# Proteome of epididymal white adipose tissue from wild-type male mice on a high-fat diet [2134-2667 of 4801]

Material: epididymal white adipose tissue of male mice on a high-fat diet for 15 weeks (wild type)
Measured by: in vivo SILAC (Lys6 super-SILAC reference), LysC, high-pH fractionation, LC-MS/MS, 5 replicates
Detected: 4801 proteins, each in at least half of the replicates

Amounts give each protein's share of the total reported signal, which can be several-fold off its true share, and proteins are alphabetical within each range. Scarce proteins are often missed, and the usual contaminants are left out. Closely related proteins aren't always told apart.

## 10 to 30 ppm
gene name,protein
Aamdc,Mth938 domain-containing protein
Ace,Angiotensin-converting enzyme
Acot1,Acyl-coenzyme A thioesterase 1
Acot11,Acyl-coenzyme A thioesterase 11
Acss1,"Acetyl-coenzyme A synthetase 2-like, mitochondrial"
Actl6a,Actin-like protein 6A
Adap2,Arf-GAP with dual PH domain-containing protein 2
Aebp1,Adipocyte enhancer-binding protein 1
Ago2,Protein argonaute-2
Aimp2,Aminoacyl tRNA synthase complex-interacting multifunctional protein 2
Akap1,"A-kinase anchor protein 1, mitochondrial"
Akap13,A-kinase anchor protein 13
Alg2,"Alpha-1,3/1,6-mannosyltransferase ALG2"
Alg5,Dolichyl-phosphate beta-glucosyltransferase
Ank2,Ankyrin-2
Anks1a,Ankyrin repeat and SAM domain-containing protein 1A
Ano10,Anoctamin-10
Ano6,Anoctamin-6
Anp32e,Acidic leucine-rich nuclear phosphoprotein 32 family member E
Ap2a1,AP-2 complex subunit alpha-1
Ap2s1,AP-2 complex subunit sigma
Ap3m1,AP-3 complex subunit mu-1
Apcs,Serum amyloid P-component
Aplp2,Amyloid beta precursor like protein 2
Apoo,MICOS complex subunit Mic26
App,Amyloid-beta precursor protein
Aprt,Adenine phosphoribosyltransferase
Arf5,ADP-ribosylation factor 5
Arf6,ADP-ribosylation factor 6
Arhgap29,Rho GTPase-activating protein 29
Arhgap5,Rho GTPase-activating protein 5
Arhgef1,Rho guanine nucleotide exchange factor 1
Armc1,Armadillo repeat-containing protein 1
Atg3,Ubiquitin-like-conjugating enzyme ATG3
Atl2,Atlastin-2
Atp1b1,Sodium/potassium-transporting ATPase subunit beta-1
Atp6v0c,V-type proton ATPase 16 kDa proteolipid subunit c
Atp6v0d1,V-type proton ATPase subunit d 1
Atxn10,Ataxin-10
B3glct,"Beta-1,3-glucosyltransferase"
Bag5,BAG family molecular chaperone regulator 5
Baiap2,BAR/IMD domain-containing adapter protein 2
Baz1b,Tyrosine-protein kinase BAZ1B
Bcap29,B-cell receptor-associated protein 29
Bche,Cholinesterase
Bckdhb,"2-oxoisovalerate dehydrogenase subunit beta, mitochondrial"
Bin2,Bridging integrator 2
Bola2,BolA-like protein 2
Bub3,Mitotic checkpoint protein BUB3
C1qb,Complement C1q subcomponent subunit B
Ccar2,Cell cycle and apoptosis regulator protein 2
Ccdc124,Coiled-coil domain-containing protein 124
Ccdc22,Coiled-coil domain-containing protein 22
Ccdc50,Coiled-coil domain-containing protein 50
Ccdc90b,"Coiled-coil domain-containing protein 90B, mitochondrial"
Ccdc93,Coiled-coil domain-containing protein 93
Cd163,Scavenger receptor cysteine-rich type 1 protein M130
Cd300lg,CMRF35-like molecule 9
Cd38,ADP-ribosyl cyclase/cyclic ADP-ribose hydrolase 1
Cd47,Leukocyte surface antigen CD47
Cd74,H-2 class II histocompatibility antigen gamma chain
Cd81,CD81 antigen
Cd9,CD9 antigen
Cdc16,Cell division cycle protein 16 homolog
Cdc42ep1,Cdc42 effector protein 1
Cdk9,Cyclin-dependent kinase 9
Cdkn2aip,CDKN2A-interacting protein
Celf1,CUGBP Elav-like family member 1
Cep170,Centrosomal protein of 170 kDa
Cfdp1,Craniofacial development protein 1
Cgnl1,Cingulin-like protein 1
Chchd4,Mitochondrial intermembrane space import and assembly protein 40
Chmp1a,Charged multivesicular body protein 1a
Chmp1b1,Charged multivesicular body protein 1B1
Chmp7,Charged multivesicular body protein 7
Ciapin1,Anamorsin
Clpp,"ATP-dependent Clp protease proteolytic subunit, mitochondrial"
Cmas,N-acylneuraminate cytidylyltransferase
Cnpy2,Protein canopy homolog 2
Commd1,COMM domain-containing protein 1
Commd5,COMM domain-containing protein 5
Cops6,COP9 signalosome complex subunit 6
Copz1,Coatomer subunit zeta-1
Copz2,Coatomer subunit zeta-2
Coq6,"Ubiquinone biosynthesis monooxygenase COQ6, mitochondrial"
Cpb2,Carboxypeptidase B2
Cpsf6,Cleavage and polyadenylation specificity factor subunit 6
Cpt1b,"Carnitine O-palmitoyltransferase 1, muscle isoform"
Creg1,Protein CREG1
Creld1,Protein disulfide isomerase Creld1
Crkl,Crk-like protein
Cryzl1,Quinone oxidoreductase-like protein 1
Csnk2a2,Casein kinase II subunit alpha'
Cspg4,Chondroitin sulfate proteoglycan 4
Csrp2,Cysteine and glycine-rich protein 2
Cul4a,Cullin-4A
Cyfip1,Cytoplasmic FMR1-interacting protein 1
Cyp4b1,Cytochrome P450 4B1
Cyrib,CYFIP-related Rac1 interactor B
Dbn1,Drebrin
Dcaf8,DDB1- and CUL4-associated factor 8
Dctn6,Dynactin subunit 6
Dcun1d1,DCN1-like protein 1
Ddi2,Protein DDI1 homolog 2
Ddx3y,ATP-dependent RNA helicase DDX3Y
Ddx46,Probable ATP-dependent RNA helicase DDX46
Deptor,DEP domain-containing mTOR-interacting protein
Dguok,"Deoxyguanosine kinase, mitochondrial"
Dis3,Exosome complex exonuclease RRP44
Dmd,Dystrophin
Dnajc19,Mitochondrial import inner membrane translocase subunit TIM14
Dnajc2,DnaJ homolog subfamily C member 2
Dnajc5,DnaJ homolog subfamily C member 5
Dnm1,Dynamin-1
Dock1,Dedicator of cytokinesis protein 1
Dock9,Dedicator of cytokinesis protein 9
Drg1,Developmentally-regulated GTP-binding protein 1
Dynll2,"Dynein light chain 2, cytoplasmic"
Ecm1,Extracellular matrix protein 1
Eepd1,Endonuclease/exonuclease/phosphatase family domain-containing protein 1
Egfr,Epidermal growth factor receptor
Ehbp1l1,EH domain-binding protein 1-like protein 1
Eif2ak2,"Interferon-induced, double-stranded RNA-activated protein kinase"
Eif3f,Eukaryotic translation initiation factor 3 subunit F
Eif4ebp2,Eukaryotic translation initiation factor 4E-binding protein 2
Elp1,Elongator complex protein 1
Emc8,ER membrane protein complex subunit 8
Emilin2,EMILIN-2
Enoph1,Enolase-phosphatase E1
Entpd1,Ectonucleoside triphosphate diphosphohydrolase 1
Entpd5,Ectonucleoside triphosphate diphosphohydrolase 5
Epn2,Epsin-2
Eppk1,Epiplakin
Eps8,Epidermal growth factor receptor kinase substrate 8
Epx,Eosinophil peroxidase
Ergic1,Endoplasmic reticulum-Golgi intermediate compartment protein 1
Erlec1,Endoplasmic reticulum lectin 1
Erlin1,Erlin-1
Ermp1,Endoplasmic reticulum metallopeptidase 1
Esam,Endothelial cell-selective adhesion molecule
Faf2,FAS-associated factor 2
Fam107b,Protein FAM107B
Fam91a1,Protein FAM91A1
Fcgr2,Low affinity immunoglobulin gamma Fc region receptor II
Fcgrt,IgG receptor FcRn large subunit p51
Fcho2,F-BAR domain only protein 2
Fermt3,Fermitin family homolog 3
Fhl3,Four and a half LIM domains protein 3
Filip1l,Filamin A-interacting protein 1-like
Fnta,Protein farnesyltransferase/geranylgeranyltransferase type-1 subunit alpha
Folh1,Glutamate carboxypeptidase 2
Fry,Protein furry homolog
Fyco1,FYVE and coiled-coil domain-containing protein 1
Gabarap,Gamma-aminobutyric acid receptor-associated protein
Gak,Cyclin-G-associated kinase
Gas7,Growth arrest-specific protein 7
Gcc2,GRIP and coiled-coil domain-containing protein 2
Gcdh,"Glutaryl-CoA dehydrogenase, mitochondrial"
Gcsh,"Glycine cleavage system H protein, mitochondrial"
Gfpt1,Glutamine--fructose-6-phosphate aminotransferase [isomerizing] 1
Gga3,ADP-ribosylation factor-binding protein GGA3
Ggct,Gamma-glutamylcyclotransferase
Ggt5,Glutathione hydrolase 5 proenzyme
Git1,ARF GTPase-activating protein GIT1
Git2,ARF GTPase-activating protein GIT2
Glipr2,Golgi-associated plant pathogenesis-related protein 1
Gmds,"GDP-mannose 4,6 dehydratase"
Gna13,Guanine nucleotide-binding protein subunit alpha-13
Gnpat,Dihydroxyacetone phosphate acyltransferase
Gnpnat1,Glucosamine 6-phosphate N-acetyltransferase
Gosr1,Golgi SNAP receptor complex member 1
Gosr2,Golgi SNAP receptor complex member 2
Gpat3,Glycerol-3-phosphate acyltransferase 3
Gripap1,GRIP1-associated protein 1
Gstm7,Glutathione S-transferase Mu 7
Gstt3,Glutathione S-transferase theta-3
Gtf2f1,General transcription factor IIF subunit 1
Gtpbp4,GTP-binding protein 4
Guk1,Guanylate kinase
H2-Q10,"H-2 class I histocompatibility antigen, Q10 alpha chain"
Hacd2,Very-long-chain (3R)-3-hydroxyacyl-CoA dehydratase 2
Hdgfl3,Hepatoma-derived growth factor-related protein 3
Hectd1,E3 ubiquitin-protein ligase HECTD1
Hexa,Beta-hexosaminidase subunit alpha
Hint3,Adenosine 5'-monophosphoramidase HINT3
Hist1h2ap/Hist1h2ao/Hist1h2an/…,Histone H2A type 1-P
Hmgn3,High mobility group nucleosome-binding domain-containing protein 3
Hnrnph1,Heterogeneous nuclear ribonucleoprotein H
Hpcal1/Hpca,Hippocalcin-like protein 1
Hs1bp3,HCLS1-binding protein 3
Hsd17b8,(3R)-3-hydroxyacyl-CoA dehydrogenase
Hspa13,Heat shock 70 kDa protein 13
Hspa14,Heat shock 70 kDa protein 14
Hspb8,Heat shock protein beta-8
Htatsf1,17S U2 SnRNP complex component HTATSF1
Hypk,Huntingtin-interacting protein K
Ik,Protein Red
Ikbkg,NF-kappa-B essential modulator
Impact,Protein IMPACT
Inpp1,Inositol polyphosphate 1-phosphatase
Inpp5d,"Phosphatidylinositol 3,4,5-trisphosphate 5-phosphatase 1"
Isg15,Ubiquitin-like protein ISG15
Isoc2a,Isochorismatase domain-containing protein 2A
Ist1,IST1 homolog
Isyna1,Inositol-3-phosphate synthase 1
Itpr1,"Inositol 1,4,5-trisphosphate-gated calcium channel ITPR1"
Itpr2,"Inositol 1,4,5-trisphosphate-gated calcium channel ITPR2"
Itsn2,Intersectin-2
Jpt1,Jupiter microtubule associated homolog 1
Jup,Junction plakoglobin
Kank3,KN motif and ankyrin repeat domain-containing protein 3
Kctd12,BTB/POZ domain-containing protein KCTD12
Kdsr,3-ketodihydrosphingosine reductase
Kif13a,Kinesin-like protein KIF13A
Kif1b/Kif1a,Kinesin-like protein KIF1B
Kif3b,Kinesin-like protein KIF3B
Klhdc7a,Kelch domain-containing protein 7A
Kyat1,Kynurenine--oxoglutarate transaminase 1
Lactb,"Serine beta-lactamase-like protein LACTB, mitochondrial"
Lbp,Lipopolysaccharide-binding protein
Lcn2,Neutrophil gelatinase-associated lipocalin
Ldhd,"Probable D-lactate dehydrogenase, mitochondrial"
Lep,Leptin
Lgals3bp,Galectin-3-binding protein
Lmod1,Leiomodin-1
Lonp2,"Lon protease homolog 2, peroxisomal"
Lrrc17,Leucine-rich repeat-containing protein 17
Lsm14a,Protein LSM14 homolog A
Lsm2,U6 snRNA-associated Sm-like protein LSm2
Lsm4,U6 snRNA-associated Sm-like protein LSm4
Lsm6,U6 snRNA-associated Sm-like protein LSm6
Lsm7,U6 snRNA-associated Sm-like protein LSm7
Luzp1,Leucine zipper protein 1
Lyrm4,LYR motif-containing protein 4
Lztfl1,Leucine zipper transcription factor-like protein 1
Macrod1,ADP-ribose glycohydrolase MACROD1
Macroh2a2,Core histone macro-H2A.2
Man1a1,"Mannosyl-oligosaccharide 1,2-alpha-mannosidase IA"
Man2a1,Alpha-mannosidase 2
Man2b1,Lysosomal alpha-mannosidase
Map3k20,Mitogen-activated protein kinase kinase kinase 20
Mapk9,Mitogen-activated protein kinase 9
Mars1,"Methionine--tRNA ligase, cytoplasmic"
Metap1,Methionine aminopeptidase 1
Mix23,Protein MIX23
Mmab,Corrinoid adenosyltransferase MMAB
Mndal,Myeloid cell nuclear differentiation antigen-like protein
Mpdz,Multiple PDZ domain protein
Mpi,Mannose-6-phosphate isomerase
Mri1,Methylthioribose-1-phosphate isomerase
Mrpl1,Large ribosomal subunit protein uL1m
Mrpl11,Large ribosomal subunit protein uL11m
Mrpl2,Large ribosomal subunit protein uL2m
Mrpl41,Large ribosomal subunit protein mL41
Mrpl46,Large ribosomal subunit protein mL46
Mrps10,Small ribosomal subunit protein uS10m
Mrps15,Small ribosomal subunit protein uS15m
Mrps17,Small ribosomal subunit protein uS17m
Mrps18b,Small ribosomal subunit protein mS40
Mrps25,Small ribosomal subunit protein mS25
Mrps26,Small ribosomal subunit protein mS26
Mrps31,Small ribosomal subunit protein mS31
Mrps35,Small ribosomal subunit protein mS35
Mrps7,Small ribosomal subunit protein uS7m
Msi2,RNA-binding protein Musashi homolog 2
Msrb2,"Methionine-R-sulfoxide reductase B2, mitochondrial"
Msrb3,"Methionine-R-sulfoxide reductase B3, mitochondrial"
Mthfs,5-formyltetrahydrofolate cyclo-ligase
Mtus1,Microtubule-associated tumor suppressor 1 homolog
Mtx2,Metaxin-2
Mybbp1a,Myb-binding protein 1A
Myef2,Myelin expression factor 2
Myl3,Myosin light chain 3
Myl6b,Myosin light chain 6B
Myo1f,Unconventional myosin-If
Myo5a,Unconventional myosin-Va
Myo9b,Unconventional myosin-IXb
Naalad2,N-acetylated-alpha-linked acidic dipeptidase 2
Nae1,NEDD8-activating enzyme E1 regulatory subunit
Nagk,N-acetyl-D-glucosamine kinase
Nckap1,Nck-associated protein 1
Ndufb8,"NADH dehydrogenase [ubiquinone] 1 beta subcomplex subunit 8, mitochondrial"
Ndufs8,"NADH dehydrogenase [ubiquinone] iron-sulfur protein 8, mitochondrial"
Nefl,Neurofilament light polypeptide
Nefm,Neurofilament medium polypeptide
Nek9,Serine/threonine-protein kinase Nek9
Nenf,Neudesin
Nfia,Nuclear factor 1 A-type
Nfkb1,Nuclear factor NF-kappa-B p105 subunit
Nfu1,"NFU1 iron-sulfur cluster scaffold homolog, mitochondrial"
Nipsnap1,Protein NipSnap homolog 1
Nisch,Nischarin
Nop56,Nucleolar protein 56
Nqo2,Ribosyldihydronicotinamide dehydrogenase [quinone]
Nrbp1,Nuclear receptor-binding protein
Nrdc,Nardilysin
Nrp1,Neuropilin-1
Nt5c,"5'(3')-deoxyribonucleotidase, cytosolic type"
Nt5c3a,Cytosolic 5'-nucleotidase 3A
Nub1,NEDD8 ultimate buster 1
Nudt12,NAD-capped RNA hydrolase NUDT12
Nudt13,"NAD(P)H pyrophosphatase NUDT13, mitochondrial"
Nudt21,Cleavage and polyadenylation specificity factor subunit 5
Nudt8,Mitochondrial coenzyme A diphosphatase NUDT8
Nudt9,"ADP-ribose pyrophosphatase, mitochondrial"
Nufip2,FMR1-interacting protein NUFIP2
Nup214,Nuclear pore complex protein Nup214
Nup50,Nuclear pore complex protein Nup50
Nup93,Nuclear pore complex protein Nup93
Nup98,Nuclear pore complex protein Nup98-Nup96
Ogt,UDP-N-acetylglucosamine--peptide N-acetylglucosaminyltransferase 110 kDa subunit
Otud6b,Deubiquitinase OTUD6B
Oxnad1,Oxidoreductase NAD-binding domain-containing protein 1
Oxsm,"3-oxoacyl-[acyl-carrier-protein] synthase, mitochondrial"
P3h1,Prolyl 3-hydroxylase 1
Pafah1b2,Platelet-activating factor acetylhydrolase IB subunit alpha2
Pam16,Mitochondrial import inner membrane translocase subunit TIM16
Parvb,Beta-parvin
Pawr,PRKC apoptosis WT1 regulator protein
Pcna,Proliferating cell nuclear antigen
Pcyt1a,Choline-phosphate cytidylyltransferase A
Pdcd6,Programmed cell death protein 6
Pdcl3,Phosducin-like protein 3
Pds5b,Sister chromatid cohesion protein PDS5 homolog B
Pecr,Peroxisomal trans-2-enoyl-CoA reductase
Pfas,Phosphoribosylformylglycinamidine synthase
Pfdn5,Prefoldin subunit 5
Pgam5,"Serine/threonine-protein phosphatase PGAM5, mitochondrial"
Pgm3,Phosphoacetylglucosamine mutase
Pgrmc2,Membrane-associated progesterone receptor component 2
Phf5a,PHD finger-like domain-containing protein 5A
Phyhd1,Phytanoyl-CoA dioxygenase domain-containing protein 1
Pi4ka,Phosphatidylinositol 4-kinase alpha
Pip4k2b,Phosphatidylinositol 5-phosphate 4-kinase type-2 beta
Plcb3,"1-phosphatidylinositol 4,5-bisphosphate phosphodiesterase beta-3"
Plcg1,"1-phosphatidylinositol 4,5-bisphosphate phosphodiesterase gamma-1"
Plcg2,"1-phosphatidylinositol 4,5-bisphosphate phosphodiesterase gamma-2"
Plgrkt,Plasminogen receptor (KT)
Plod3,Multifunctional procollagen lysine hydroxylase and glycosyltransferase LH3
Pnpla8,Calcium-independent phospholipase A2-gamma
Poldip3,Polymerase delta-interacting protein 3
Ppcs,Phosphopantothenate--cysteine ligase
Ppih,Peptidyl-prolyl cis-trans isomerase H
Ppm1g,Protein phosphatase 1G
Ppp1r12c,Protein phosphatase 1 regulatory subunit 12C
Ppp1r14a,Protein phosphatase 1 regulatory subunit 14A
Ppp1r21,Protein phosphatase 1 regulatory subunit 21
Ppp1r9b,Neurabin-2
Ppp2ca,Serine/threonine-protein phosphatase 2A catalytic subunit alpha isoform
Ppp5c,Serine/threonine-protein phosphatase 5
Prcp,Lysosomal Pro-X carboxypeptidase
Prkab1,5'-AMP-activated protein kinase subunit beta-1
Prkca,Protein kinase C alpha type
Prp4k,Serine/threonine-protein kinase PRP4 homolog
Prpf3,U4/U6 small nuclear ribonucleoprotein Prp3
Prpf31,U4/U6 small nuclear ribonucleoprotein Prp31
Prpf4,U4/U6 small nuclear ribonucleoprotein Prp4
Prpf6,Pre-mRNA-processing factor 6
Prps2,Ribose-phosphate pyrophosphokinase 2
Prune1,Exopolyphosphatase PRUNE1
Psmb8,Proteasome subunit beta type-8
Psmd8,26S proteasome non-ATPase regulatory subunit 8
Psmd9,26S proteasome non-ATPase regulatory subunit 9
Psmf1,Proteasome inhibitor PI31 subunit
Pspc1,Paraspeckle component 1
Pten,"Phosphatidylinositol 3,4,5-trisphosphate 3-phosphatase and dual-specificity protein phosphatase PTEN"
Pter,N-acetyltaurine hydrolase
Ptgr3,Prostaglandin reductase-3
Ptpmt1,Phosphatidylglycerophosphatase and protein-tyrosine phosphatase 1
Ptpn1,Tyrosine-protein phosphatase non-receptor type 1
Ptpn23,Tyrosine-protein phosphatase non-receptor type 23
Ptrhd1,Putative peptidyl-tRNA hydrolase PTRHD1
Pycard,Apoptosis-associated speck-like protein containing a CARD
Pyhin1,Pyrin and HIN domain-containing protein 1
Q9D937,Uncharacterized protein C11orf98 homolog
Qsox1,Sulfhydryl oxidase 1
Rab13,Ras-related protein Rab-13
Rab3gap2,Rab3 GTPase-activating protein non-catalytic subunit
Rabep1,Rab GTPase-binding effector protein 1
Rad21,Double-strand-break repair protein rad21 homolog
Ranbp3,Ran-binding protein 3
Rap2b,Ras-related protein Rap-2b
Rassf2,Ras association domain-containing protein 2
Rbm17,Splicing factor 45
Rcc1,Regulator of chromosome condensation
Retsat,"All-trans-retinol 13,14-reductase"
Rgcc,Regulator of cell cycle RGCC
Rgs10,Regulator of G-protein signaling 10
Ripk1,Receptor-interacting serine/threonine-protein kinase 1
Rnmt,mRNA cap guanine-N(7) methyltransferase
Rpa1,Replication protein A 70 kDa DNA-binding subunit
Rpe,Ribulose-phosphate 3-epimerase
Rprd1b,Regulation of nuclear pre-mRNA domain-containing protein 1B
Rraga/Rragb,Ras-related GTP-binding protein A
RtcA,RNA 3'-terminal phosphate cyclase
Rufy1,RUN and FYVE domain-containing protein 1
S100a1,Protein S100-A1
Saa2/Saa1,Serum amyloid A-2 protein
Safb2,Scaffold attachment factor B2
Sap18,Histone deacetylase complex subunit SAP18
Sart1,U4/U6.U5 tri-snRNP-associated protein 1
Sart3,"Spliceosome associated factor 3, U4/U6 recycling protein"
Sbp,Prostatic spermine-binding protein
Scamp1,Secretory carrier-associated membrane protein 1
Scrn3,Secernin-3
Sdcbp,Syntenin-1
Sdf2,Stromal cell-derived factor 2
Sdf2l1,Stromal cell-derived factor 2-like protein 1
Sdf4,45 kDa calcium-binding protein
Sdsl,Serine dehydratase-like
Sec11a,Signal peptidase complex catalytic subunit SEC11A
Sec61b,Protein transport protein Sec61 subunit beta
Seh1l,Nucleoporin SEH1
Serhl,Serine hydrolase-like protein
Serpina10,Protein Z-dependent protease inhibitor
Serpinb8,Serpin B8
Setd7,Histone-lysine N-methyltransferase SETD7
Sf3a2,Splicing factor 3A subunit 2
Sf3a3,Splicing factor 3A subunit 3
Sf3b5,Splicing factor 3B subunit 5
Sfr1,Swi5-dependent recombination DNA repair protein 1 homolog
Sik3,Serine/threonine-protein kinase SIK3
Skic8,Superkiller complex protein 8
Slc25a12,"Electrogenic aspartate/glutamate antiporter SLC25A12, mitochondrial"
Slc36a2,Proton-coupled amino acid transporter 2
Slc39a7,Zinc transporter SLC39A7
Slc4a1,Band 3 anion transport protein
Smarce1,SWI/SNF-related matrix-associated actin-dependent regulator of chromatin subfamily E member 1
Smchd1,Structural maintenance of chromosomes flexible hinge domain-containing protein 1
Snca,Alpha-synuclein
Snrnp40,U5 small nuclear ribonucleoprotein 40 kDa protein
Snrpb/Snrpn,Small nuclear ribonucleoprotein-associated protein B
Snta1,Alpha-1-syntrophin
Sntb2,Beta-2-syntrophin
Snw1,SNW domain-containing protein 1
Snx12,Sorting nexin-12
Snx18,Sorting nexin-18
Snx27,Sorting nexin-27
Snx7,Sorting nexin-7
Sp100,Nuclear autoantigen Sp-100
Sqstm1,Sequestosome-1
Srp19,Signal recognition particle 19 kDa protein
Srp9,Signal recognition particle 9 kDa protein
Srpra,Signal recognition particle receptor subunit alpha
Srprb,Signal recognition particle receptor subunit beta
Srsf6,Serine/arginine-rich splicing factor 6
Ssbp1,"Single-stranded DNA-binding protein, mitochondrial"
Stat5b,Signal transducer and activator of transcription 5B
Stk38,Serine/threonine-protein kinase 38
Stub1,E3 ubiquitin-protein ligase CHIP
Stx17,Syntaxin-17
Stx18,Syntaxin-18
Stx7,Syntaxin-7
Stxbp1,Syntaxin-binding protein 1
Sumo1,Small ubiquitin-related modifier 1
Sun2,SUN domain-containing protein 2
Suox,"Sulfite oxidase, mitochondrial"
Susd2,Sushi domain-containing protein 2
Swi5,DNA repair protein SWI5 homolog
Sypl1,Synaptophysin-like protein 1
Taok1,Serine/threonine-protein kinase TAO1
Taok3,Serine/threonine-protein kinase TAO3
Tbc1d4,TBC1 domain family member 4
Tbce,Tubulin-specific chaperone E
Tbl1x,F-box-like/WD repeat-containing protein TBL1X
Tenm4,Teneurin-4
Thbd,Thrombomodulin
Timm8a1,Mitochondrial import inner membrane translocase subunit Tim8 A
Tiprl,TIP41-like protein
Tm9sf2,Transmembrane 9 superfamily member 2
Tmco1,Calcium load-activated calcium channel
Tmem109,Voltage-gated monoatomic cation channel TMEM109
Tmem120b,Transmembrane protein 120B
Tmem14c,Transmembrane protein 14C
Tmem263,Transmembrane protein 263
Tmem30a,Cell cycle control protein 50A
Tmlhe,"Trimethyllysine dioxygenase, mitochondrial"
Tnnt1,"Troponin T, slow skeletal muscle"
Tom1l2,TOM1-like protein 2
Tomm22,Mitochondrial import receptor subunit TOM22 homolog
Tor1aip2,Torsin-1A-interacting protein 2
Tpmt,Thiopurine S-methyltransferase
Trappc2l,Trafficking protein particle complex subunit 2-like protein
Trappc3,Trafficking protein particle complex subunit 3
Trappc4,Trafficking protein particle complex subunit 4
Trim25,E3 ubiquitin/ISG15 ligase TRIM25
Trim56,E3 ubiquitin-protein ligase TRIM56
Trmu,Mitochondrial tRNA-specific 2-thiouridylase 1
Ttc1,Tetratricopeptide repeat protein 1
Ttc38,Tetratricopeptide repeat protein 38
Tuba4a,Tubulin alpha-4A chain
Txlna,Alpha-taxilin
Txndc9,Thioredoxin domain-containing protein 9
Txnip,Thioredoxin-interacting protein
Uba3,NEDD8-activating enzyme E1 catalytic subunit
Uba5,Ubiquitin-like modifier-activating enzyme 5
Uba6,Ubiquitin-like modifier-activating enzyme 6
Ube2d2,Ubiquitin-conjugating enzyme E2 D2
Ube2g1,Ubiquitin-conjugating enzyme E2 G1
Ube2j1,Ubiquitin-conjugating enzyme E2 J1
Ublcp1,Ubiquitin-like domain-containing CTD phosphatase 1
Ubr4,E3 ubiquitin-protein ligase UBR4
Uchl1,Ubiquitin carboxyl-terminal hydrolase isozyme L1
Uchl5,Ubiquitin carboxyl-terminal hydrolase isozyme L5
Uck1,Uridine-cytidine kinase 1
Ufl1,E3 UFM1-protein ligase 1
Ugt1a6,UDP-glucuronosyltransferase 1A6
Unc80,Protein unc-80 homolog
Uqcrq,Cytochrome b-c1 complex subunit 8
Uros,Uroporphyrinogen-III synthase
Usp15,Ubiquitin carboxyl-terminal hydrolase 15
Usp4,Ubiquitin carboxyl-terminal hydrolase 4
Usp47,Ubiquitin carboxyl-terminal hydrolase 47
Usp8,Ubiquitin carboxyl-terminal hydrolase 8
Vamp8,Vesicle-associated membrane protein 8
Vbp1,Prefoldin subunit 3
Vps11,Vacuolar protein sorting-associated protein 11 homolog
Vps41,Vacuolar protein sorting-associated protein 41 homolog
Vps45,Vacuolar protein sorting-associated protein 45
Vrk1,Serine/threonine-protein kinase VRK1
Vti1b,Vesicle transport through interaction with t-SNAREs homolog 1B
Wasl,Actin nucleation-promoting factor WASL
Wbp2,WW domain-binding protein 2
Wdr44,WD repeat-containing protein 44
Wdr48,WD repeat-containing protein 48
Wdr82,WD repeat-containing protein 82
Xpo1,Exportin-1
Yap1,Transcriptional coactivator YAP1
Ykt6,Synaptobrevin homolog YKT6
Ythdf1,YTH domain-containing family protein 1
Zc3h15,Zinc finger CCCH domain-containing protein 15
Zeb2,Zinc finger E-box-binding homeobox 2
Zmpste24,CAAX prenyl protease 1 homolog
Zng1,Zinc-regulated GTPase metalloprotein activator 1